CTHT_0003700 (L-lactate dehydrogenase (cytochrome)), Chaetomium thermophilum [G0RZP5]

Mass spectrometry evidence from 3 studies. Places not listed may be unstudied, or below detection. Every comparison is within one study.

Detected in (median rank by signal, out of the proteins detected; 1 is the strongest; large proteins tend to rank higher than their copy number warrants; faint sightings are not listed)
  mycelium: rank 1600 of 3700 (1 study)
  cultured cells: rank 2700 of 5000 (1 study)

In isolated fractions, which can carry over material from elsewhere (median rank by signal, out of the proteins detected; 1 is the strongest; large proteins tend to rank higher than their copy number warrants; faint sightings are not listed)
  cultured cells, high-molecular-weight SEC fractions: rank 610 of 3000 (1 study)